## Liver metabolite differences between involution day 6 and lactation day 10 in rats

This comparison pits the livers of rats six days into post-weaning involution against those of dams on lactation day 10. The rodent liver grows during pregnancy and lactation and then regresses after weaning. Tissue extracts were analysed by reversed-phase LC-MS in negative ion mode.

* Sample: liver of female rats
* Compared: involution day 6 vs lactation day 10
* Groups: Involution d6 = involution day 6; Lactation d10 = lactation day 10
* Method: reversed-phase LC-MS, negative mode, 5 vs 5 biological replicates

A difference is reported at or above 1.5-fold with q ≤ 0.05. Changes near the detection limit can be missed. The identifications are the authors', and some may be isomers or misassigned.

Of 38 compounds tested, 1 was higher and 2 lower in “Involution d6” than in “Lactation d10”.

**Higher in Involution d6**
* Phosphoethanolamine: 1.7x, 5/5 agree

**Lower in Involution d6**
* 4-Pyridoxic acid: 1.8x, 5/5 agree
* Succinic acid: 1.7x, 5/5 agree

Phosphoethanolamine is higher after weaning, while 4-pyridoxic acid, a vitamin B6 breakdown product, and the citric acid cycle intermediate succinate are lower than during lactation.